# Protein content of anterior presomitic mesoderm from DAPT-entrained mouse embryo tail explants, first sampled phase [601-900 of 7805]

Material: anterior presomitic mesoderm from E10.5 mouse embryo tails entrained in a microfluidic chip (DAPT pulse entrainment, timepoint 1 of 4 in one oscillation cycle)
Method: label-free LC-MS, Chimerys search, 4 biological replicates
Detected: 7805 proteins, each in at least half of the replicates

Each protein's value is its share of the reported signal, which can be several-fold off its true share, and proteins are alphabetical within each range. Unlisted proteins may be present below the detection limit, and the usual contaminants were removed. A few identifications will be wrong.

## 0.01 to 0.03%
ATP-binding cassette sub-family F member 2 (Abcf2) [Q99LE6]; Acetyl-Coenzyme A acetyltransferase 3 (Acat3) [Q80X81]; Actin-like 6A, isoform CRA_a (Actl6a) [Q505L1]; Actin-related protein 2 (Actr2) [P61161]; Activity-dependent neuroprotector homeobox protein (Adnp) [Q9Z103]; ADP-ribosylhydrolase ARH1 (Adprh) [P54923]; Agrin (Agrn) [M0QWP1]; Protein ELYS (Ahctf1) [Q8CJF7]; Putative uncharacterized protein (Ahsa1) [Q3TL79]; Aminoacyl tRNA synthase complex-interacting multifunctional protein 1 (Aimp1) [Q3UZG4]; Adenylate kinase 2, mitochondrial (Ak2) [Q9WTP6]; THO complex subunit 4 (Alyref) [O08583]; Acidic leucine-rich nuclear phosphoprotein 32 family member E (Anp32e) [P97822]; Annexin (Anxa6) [Q3UDK4]; Adaptor protein complex AP-2, mu1 (Ap2m1) [Q5FWI9]; DNA-(apurinic or apyrimidinic site) lyase (Apex1) [Q544Z7]; Putative uncharacterized protein (Api5) [Q3UYQ4]; ADP-ribosylation factor 1 (Arf1) [P84078]; AT-rich interactive domain-containing protein 1A (Arid1a) [E9QAQ7]; Actin-related protein 2/3 complex subunit 2 (Arpc2) [Q9CVB6]; Actin-related protein 2/3 complex subunit 3 (Arpc3) [Q9JM76]; ATP synthase F(1) complex subunit epsilon, mitochondrial (Atp5f1e) [P56382]; ATP synthase, H+ transporting, mitochondrial F0 complex, subunit b, isoform 1 (Atp5pb) [Q5I0W0]; ATP synthase peripheral stalk subunit OSCP, mitochondrial (Atp5po) [Q9DB20]; V-type proton ATPase catalytic subunit A (Atp6v1a) [P50516]; Ataxin-10 (Atxn10) [P28658].
Ataxin-2-like protein (Atxn2l) [A0A0U1RPL0]; Bcl-2-associated transcription factor 1 (Bclaf1) [Q8K019]; Basigin (Bsg) [P18572]; Transcription factor BTF3 (Btf3) [Q64152]; Putative uncharacterized protein (Capza1) [Q3UAS2]; Cysteine--tRNA ligase, cytoplasmic (Cars1) [Q9ER72]; Carbonyl reductase 1 (Cbr1) [B2RXY7]; Cell division cycle and apoptosis regulator protein 1 (Ccar1) [Q8CH18]; Coiled-coil domain-containing protein 43 (Ccdc43) [E9Q2S9]; Cell division control protein 42 homolog (Cdc42) [P60766]; Protein CDV3 (Cdv3) [Q4VAA2]; CUG triplet repeat, RNA binding protein 1, isoform CRA_b (Celf1) [A0A0R4J0T5]; Calcium homeostasis endoplasmic reticulum protein (Cherp) [G5E8I8]; Chloride intracellular channel protein 1 (Clic1) [Q9Z1Q5]; CCR4-NOT transcription complex subunit 1 (Cnot1) [Q6ZQ08]; Protein canopy homolog 2 (Cnpy2) [Q9QXT0]; Coatomer subunit beta (Copb1) [Q9JIF7]; Coatomer subunit gamma-1 (Copg1) [Q9QZE5]; COP9 signalosome complex subunit 2 (Cops2) [P61202]; COP9 (Constitutive photomorphogenic) homolog, subunit 4 (Arabidopsis thaliana) (Cops4) [Q14AI7]; COP9 signalosome complex subunit 5 (Cops5) [O35864]; Coronin (Coro1c) [Q5PPQ7]; Cytochrome c oxidase subunit 4 isoform 1, mitochondrial (Cox4i1) [P19783]; Cleavage and polyadenylation-specificity factor subunit 6 (Cpsf6) [H3BJW3]; Cellular retinoic acid-binding protein 1 (Crabp1) [P62965]; Casein kinase II subunit alpha (Csnk2a1) [Q60737].
Casein kinase II subunit beta (Csnk2b) [N0E4C0]; Cysteine and glycine-rich protein 2 (Csrp2) [P97314]; Catenin delta-1 (Ctnnd1) [P30999]; Src substrate cortactin (Cttn) [Q60598]; Cullin-1 (Cul1) [Q9WTX6]; Cullin-4B (Cul4b) [A2A432]; Acyl-CoA-binding protein (Dbi) [Q4VWZ5]; Putative uncharacterized protein (Dbn1) [Q3TRK3]; Dynactin subunit 1 (Dctn1) [O08788]; Dynactin 2 (Dctn2) [Q3TPZ5]; Putative hydrolase DDAH2 (Ddah2) [Q99LD8]; ATP-dependent RNA helicase DDX19A (Ddx19a) [Q61655]; DEAD (Asp-Glu-Ala-Asp) box polypeptide 23 (Ddx23) [D3Z0M9]; Probable ATP-dependent RNA helicase DDX6 (Ddx6) [P54823]; Dihydrofolate reductase (Dhfr) [P00375]; Exosome complex exonuclease RRP44 (Dis3) [Q9CSH3]; H/ACA ribonucleoprotein complex subunit DKC1 (Dkc1) [Q9ESX5]; Dihydrolipoyllysine-residue acetyltransferase component of pyruvate dehydrogenase complex, mitochondrial (Dlat) [Q8BMF4]; Dihydrolipoyllysine-residue succinyltransferase component of 2-oxoglutarate dehydrogenase complex, mitochondrial (Dlst) [Q9D2G2]; DnaJ heat shock protein family (Hsp40) member C13 (Dnajc13) [G3X922]; Putative uncharacterized protein (Dnajc7) [Q3UL32]; Putative uncharacterized protein (Dnm1l) [Q3U4P3]; Dynamin-2 (Dnm2) [Q3TCR7]; Dedicator of cytokinesis protein 7 (Dock7) [A2A9M4]; Desmoplakin (Dsp) [E9Q557]; Destrin (Dstn) [Q9R0P5].
Dynein light chain 2, cytoplasmic (Dynll2) [Q9D0M5]; Enhancer of mRNA decapping 4, isoform CRA_b (Edc4) [G5E896]; EH-domain containing 1 (Ehd1) [Q8K1X5]; Putative uncharacterized protein (Eif1a) [Q3UC76]; Eukaryotic translation initiation factor 2A (Eif2a) [Q8BJW6]; Eukaryotic translation initiation factor 3 subunit G (Eif3g) [Q9Z1D1]; Eukaryotic translation initiation factor 4A2 (Eif4a2) [Q52KC1]; Putative uncharacterized protein (Eif4e) [Q3TK95]; Eukaryotic translation initiation factor 4 gamma 2 (Eif4g2) [F7CBP1]; Eukaryotic translation initiation factor 4 gamma 3 (Eif4g3) [A0A0N4SVL0]; Putative uncharacterized protein (Eif4h) [Q564E5]; Eukaryotic translation initiation factor 5A-2 (Eif5a2) [Q8BGY2]; Eukaryotic translation initiation factor 5B (Eif5b) [Q05D44]; Elongator complex protein 2 (Elp2) [Q91WG4]; Enhancer of rudimentary homolog (Erh) [G3UW85]; S-formylglutathione hydrolase (Esd) [H3BKH6]; Electron transfer flavoprotein subunit alpha, mitochondrial (Etfa) [Q99LC5]; Electron transfer flavoprotein subunit beta (Etfb) [Q9DCW4]; Phenylalanine--tRNA ligase alpha subunit (Farsa) [Q8C0C7]; Fibulin-1 (Fbln1) [Q08879]; Farnesyl pyrophosphate synthase (Fdps) [Q920E5]; Flap endonuclease 1 (Fen1) [Q8C5X6]; Fibroblast growth factor receptor 1 (Fgfr1) [P16092]; Peptidyl-prolyl cis-trans isomerase FKBP1A (Fkbp1a) [P26883]; RNA-binding protein FXR1 (Fxr1) [Q61584]; Ras GTPase-activating protein-binding protein 2 (G3bp2) [P97379].
Galactokinase 1 (Galk1) [Q80UL3]; Glyoxalase domain-containing protein 4 (Glod4) [Q9CPV4]; Glutaredoxin-3 (Glrx3) [Q9CQM9]; Glutamate dehydrogenase 1, mitochondrial (Glud1) [P26443]; Uncharacterized protein (Gm10073) [E9Q3T0]; Predicted gene 20431 (Gm20431) [E9PY39]; Guanine nucleotide-binding protein G(i) subunit alpha-2 (Gnai2) [P08752]; Guanine nucleotide-binding protein G(I)/G(S)/G(T) subunit beta-2 (Gnb2) [P62880]; Aspartate aminotransferase, cytoplasmic (Got1) [P05201]; Glutathione S-transferase omega-1 (Gsto1) [O09131]; Glutathione S-transferase P 1 (Gstp1) [P19157]; Histone H2A (H2az2) [B2RVP5]; Trifunctional enzyme subunit beta, mitochondrial (Hadhb) [Q99JY0]; Histidine--tRNA ligase, cytoplasmic (Hars) [Q3U890]; Hepatoma-derived growth factor-related protein 2 (Hdgfl2) [Q3UMU9]; Adenosine 5'-monophosphoramidase HINT1 (Hint1) [P70349]; High mobility group protein HMGI-C (Hmga2) [Q6NSP9]; Heterogeneous nuclear ribonucleoprotein L-like (Hnrnpll) [Q921F4]; Protein Hook homolog 3 (Hook3) [Q8BUK6]; Heterochromatin protein 1-binding protein 3 (Hp1bp3) [Q3TEA8]; 3-hydroxyacyl-CoA dehydrogenase type-2 (Hsd17b10) [A2AFQ2]; Peroxisomal multifunctional enzyme type 2 (Hsd17b4) [P51660]; 17S U2 SnRNP complex component HTATSF1 (Htatsf1) [Q8BGC0]; Insulin degrading enzyme (Ide) [Q8CGB9]; Isocitrate dehydrogenase (Idh3a) [A0A1L1STE6]; Putative uncharacterized protein (Ilf2) [Q3UXI9].
Scaffold protein ILK (Ilk) [O55222]; Importin-7 (Ipo7) [Q9EPL8]; Importin-9 (Ipo9) [Q91YE6]; Ras GTPase-activating-like protein IQGAP1 (Iqgap1) [Q9JKF1]; Inositol-3-phosphate synthase 1 (Isyna1) [Q9JHU9]; Integrin beta-1 (Itgb1) [P09055]; Jupiter microtubule associated homolog 2 (Jpt2) [Q6PGH2]; KH domain-containing, RNA-binding, signal transduction-associated protein 1 (Khdrbs1) [Q60749]; Kinesin-like protein (Kif2a) [E0CZ72]; Importin subunit alpha (Kpna2) [Q52L97]; Laminin subunit gamma-1 (Lamc1) [F8VQJ3]; Cytosol aminopeptidase (Lap3) [Q9CPY7]; La-related protein 7 (Larp7) [Q05CL8]; LIM and SH3 protein 1, isoform CRA_b (Lasp1) [Q543N3]; L-lactate dehydrogenase B chain (Ldhb) [P16125]; LIM domain and actin-binding protein 1 (Lima1) [Q9ERG0]; Lon protease homolog, mitochondrial (Lonp1) [Q8CGK3]; Leucine-rich repeat-containing protein 59 (Lrrc59) [Q922Q8]; LSM4 homolog, U6 small nuclear RNA associated (S. cerevisiae), isoform CRA_b (Lsm4) [Q9CY46]; Mesencephalic astrocyte-derived neurotrophic factor (Manf) [Q9CXI5]; Microtubule-associated protein 4 (Map4) [P27546]; Mitogen-activated protein kinase 1 (Mapk1) [P63085]; Microtubule-associated protein, RP/EB family, member 1 (Mapre1) [Q3U4H0]; Myristoylated alanine-rich C-kinase substrate (Marcks) [P26645]; Methionine--tRNA ligase, cytoplasmic (Mars1) [E9QB02]; Putative uncharacterized protein (Mdk) [Q8BN87].
Midasin (Mdn1) [A2ANY6]; Methionine aminopeptidase 2 (Metap2) [Q3UI33]; MKIAA0617 protein (mKIAA0617) [Q6ZQ84]; Ribosome-recycling factor, mitochondrial (Mrrf) [Q9D6S7]; Metastasis-associated protein MTA2 (Mta2) [Q9R190]; S-methyl-5'-thioadenosine phosphorylase (Mtap) [Q9CQ65]; Monofunctional C1-tetrahydrofolate synthase, mitochondrial (Mthfd1l) [Q3V3R1]; Exosome RNA helicase MTR4 (Mtrex) [Q9CZU3]; Metaxin-1 (Mtx1) [F7C846]; Myelin expression factor 2 (Myef2) [Q8C854]; Myo1b protein (Myo1b) [Q7TQD7]; N-alpha-acetyltransferase 50 (Naa50) [Q6PGB6]; Asparagine--tRNA ligase, cytoplasmic (Nars1) [Q8BP47]; RNA cytidine acetyltransferase (Nat10) [Q8K224]; Condensin complex subunit 1 (Ncapd2) [A0A0R4J0H7]; NADH-ubiquinone oxidoreductase 75 kDa subunit, mitochondrial (Ndufs1) [Q91VD9]; NIF3-like protein 1 (Nif3l1) [Q9EQ80]; Nucleoside diphosphate kinase A (Nme1) [P15532]; NmrA-like family domain-containing protein 1 (Nmral1) [Q8K2T1]; Nucleolar and coiled-body phosphoprotein 1 (Nolc1) [E9Q5C9]; Probable 28S rRNA (cytosine-C(5))-methyltransferase (Nop2) [E9QN31]; Puromycin-sensitive aminopeptidase (Npepps) [Q11011]; Uncharacterized protein (Nsun2) [A0A1S6GWH4]; 5'-nucleotidase domain containing 2 (Nt5dc2) [Q91X76]; Nucleobindin-1 (Nucb1) [Q02819]; Cleavage and polyadenylation specificity factor subunit 5 (Nudt21) [Q9CQF3].
Nuclear pore complex protein Nup133 (Nup133) [Q8R0G9]; Nucleoporin 155 (Nup155) [Q80X48]; MCG21756, isoform CRA_a (Nup205) [Q6ZQG1]; Nuclear pore complex protein Nup98-Nup96 (Nup98) [A0A1B0GSX7]; Nuclear transport factor 2 (Nutf2) [P61971]; Nuclear RNA export factor 1 (Nxf1) [Q99JX7]; Obg-like ATPase 1 (Ola1) [Q9CZ30]; Succinyl-CoA:3-ketoacid coenzyme A transferase 1, mitochondrial (Oxct1) [Q9D0K2]; Serine/threonine-protein kinase PAK 2 (Pak2) [Q8CIN4]; Protein RRP5 homolog (Pdcd11) [Q6NS46]; Programmed cell death protein 5 (Pdcd5) [Q564F6]; Programmed cell death 6-interacting protein (Pdcd6ip) [Q9WU78]; Pyruvate dehydrogenase E1 component subunit beta, mitochondrial (Pdhb) [Q9D051]; PDZ and LIM domain protein 4 (Pdlim4) [P70271]; PDZ and LIM domain protein 5 (Pdlim5) [Q8CI51]; Sister chromatid cohesion protein PDS5 homolog A (Pds5a) [E9QPI5]; Pgm2 protein (Pgm1) [Q66JR7]; Phospholipase A-2-activating protein (Plaa) [P27612]; Pinin (Pnn) [Q3TUQ5]; Purine nucleoside phosphorylase (Pnp) [P23492]; DNA-directed RNA polymerase II subunit RPB1 (Polr2a) [P08775]; DNA-directed RNA polymerase II subunit RPB2 (Polr2b) [Q8CFI7]; Putative uncharacterized protein (Ppa1) [Q3UA53]; Protein phosphatase 1 regulatory subunit 12A (Ppp1r12a) [Q9DBR7]; Serine/threonine-protein phosphatase 2A 55 kDa regulatory subunit B (Ppp2r2a) [Q571J7]; Protein arginine N-methyltransferase 5 (Prmt5) [A0A0R4J049].
Pre-mRNA-processing factor 6 (Prpf6) [Q91YR7]; Phosphoribosyl pyrophosphate synthetase 1-like 3 (Prps1l3) [G3UXL2]; Protein PRRC2C (Prrc2c) [Q3TLH4]; Putative uncharacterized protein (Psap) [Q3TWL8]; Proteasome subunit alpha type (Psma2) [Q3UWT6]; Proteasome subunit beta type-2 (Psmb2) [Q9R1P3]; Proteasome subunit beta type-3 (Psmb3) [Q9R1P1]; Proteasome subunit beta type-4 (Psmb4) [P99026]; Proteasome subunit beta type-7 (Psmb7) [P70195]; Putative uncharacterized protein (Psmd4) [Q3ULG4]; 26S proteasome non-ATPase regulatory subunit 7 (Psmd7) [P26516]; 26S proteasome non-ATPase regulatory subunit 8 (Psmd8) [Q9CX56]; Proteasome activator complex subunit 1 (Psme1) [P97371]; Polypyrimidine tract-binding protein 2 (Ptbp2) [Q91Z31]; Pyrroline-5-carboxylate reductase (Pycr2) [Q3TMZ1]; RAS oncogene family protein (Rab11b) [A0A068BFR3]; RAB1A, member RAS oncogene family (Rab1a) [Q5SW88]; Ras-related protein Rab-7a (Rab7a) [P51150]; Putative uncharacterized protein (Rac1) [Q3TLP8]; UV excision repair protein RAD23 homolog B (Rad23b) [P54728]; Ran-binding protein 3 (Ranbp3) [Q9CT10]; Histone-binding protein RBBP4 (Rbbp4) [Q60972]; RNA-binding protein 25 (Rbm25) [B2RY56]; RNA-binding protein 39 (Rbm39) [Q8VH51]; Rcc1 protein (Rcc1) [Q6PFB2]; Reticulocalbin-1 (Rcn1) [Q05186].
Putative uncharacterized protein (Rcn2) [Q3TE95]; Ribonuclease inhibitor (Rnh1) [A0A1B0GSG5]; Replication protein A 70 kDa DNA-binding subunit (Rpa1) [Q8VEE4]; Ribosomal protein eL22-like 1 (Rpl22l1) [Q9D7S7]; Putative uncharacterized protein (Rpn2) [Q3U505]; Small ribosomal subunit protein uS19 (Rps15) [P62843]; Histone deacetylase complex subunit SAP18 (Sap18b) [E9Q317]; SAP domain-containing ribonucleoprotein (Sarnp) [B2RXM7]; U4/U6.U5 tri-snRNP-associated protein 1 (Sart1) [Q9Z315]; Spliceosome associated factor 3, U4/U6 recycling protein (Sart3) [Q9JLI8]; Succinate dehydrogenase [ubiquinone] iron-sulfur subunit, mitochondrial (Sdhb) [Q9CQA3]; Protein transport protein Sec23A (Sec23a) [Q01405]; Protein transport protein Sec31A (Sec31a) [Q3UPL0]; Septin-7 (Septin7) [O55131]; Splicing factor 1 (Sf1) [D3YZC9]; 14-3-3 protein sigma (Sfn) [O70456]; Putative uncharacterized protein (Slc25a3) [Q3THU8]; ADP/ATP translocase 2 (Slc25a5) [P51881]; Solute carrier family 2, facilitated glucose transporter member 3 (Slc2a3) [P32037]; Amino acid transporter heavy chain SLC3A2 (Slc3a2) [P10852]; Structural maintenance of chromosomes flexible hinge domain-containing protein 1 (Smchd1) [Q6P5D8]; U1 small nuclear ribonucleoprotein A (Snrpa) [Q62189]; U2 small nuclear ribonucleoprotein A' (Snrpa1) [P57784]; Small nuclear ribonucleoprotein Sm D1 (Snrpd1) [P62315]; SNW domain-containing protein 1 (Snw1) [Q9CSN1]; Putative uncharacterized protein (Snx1) [Q3U4S1].
Signal recognition particle subunit SRP54 (Srp54) [P14576]; Signal recognition particle subunit SRP68 (Srp68) [Q8BMA6]; Serine/arginine-rich splicing factor 6 (Srsf6) [Q3TWW8]; Activated RNA polymerase II transcriptional coactivator p15 (Sub1) [P11031]; Protein SGT1 homolog (Sugt1) [Q9CX34]; Transcription elongation factor SPT5 (Supt5h) [O55201]; Transcription elongation factor SPT6 (Supt6h) [Q62383]; Threonine--tRNA ligase 1, cytoplasmic (Tars1) [Q9D0R2]; Tubulin-specific chaperone A (Tbca) [Q5I0U7]; Transcription elongation factor A protein 1 (Tcea1) [P10711]; Treacle protein (Tcof1) [H3BL37]; Transferrin receptor protein 1 (Tfrc) [Q62351]; Tight junction protein ZO-1 (Tjp1) [B9EHJ3]; Transmembrane emp24 domain-containing protein 10 (Tmed10) [Q9D1D4]; MKIAA0719 protein (Tomm70a) [Q80TT4]; Tropomyosin beta chain (Tpm2) [A2AIM4]; Targeting protein for Xklp2 (Tpx2) [A2APB8]; Transformer-2 protein homolog alpha (Tra2a) [E9QP00]; Tubulin alpha-1A chain (Tuba1a) [P68369]; Tubulin beta-4B chain (Tubb4b) [P68372]; Tubulin beta-6 chain (Tubb6) [Q922F4]; Putative uncharacterized protein (Txnl1) [Q3U8R9]; MCG14259, isoform CRA_a (U2af1) [Q14C24]; Splicing factor U2AF 65 kDa subunit (U2af2) [P26369]; U2 snRNP-associated SURP motif-containing protein (U2surp) [Q6NV83]; SUMO-conjugating enzyme UBC9 (Ube2i) [P63280].
Ubiquitin domain-containing protein UBFD1 (Ubfd1) [Q78JW9]; E3 ubiquitin-protein ligase UBR4 (Ubr4) [A2AN08]; Nucleolar transcription factor 1 (Ubtf) [A2AWT5]; E3 ubiquitin-protein ligase UHRF1 (Uhrf1) [Q8VDF2]; General vesicular transport factor p115 (Uso1) [Q9Z1Z0]; Ubiquitin carboxyl-terminal hydrolase 47 (Usp47) [A0A1L1SV73]; Ubiquitinyl hydrolase 1 (Usp5) [Q3U4W8]; Ubiquitin carboxyl-terminal hydrolase 7 (Usp7) [E9PXY8]; Vacuolar protein sorting-associated protein 35 (Vps35) [Q9EQH3]; Putative uncharacterized protein (Wars1) [Q3U6U7]; Protein Wnt-5a (Wnt5a) [P22725]; Tyrosine--tRNA ligase (Yars) [A2A7S7]; YTH domain-containing family protein 3 (Ythdf3) [Q8BYK6]; Zinc finger CCCH domain-containing protein 15 (Zc3h15) [Q3TIV5].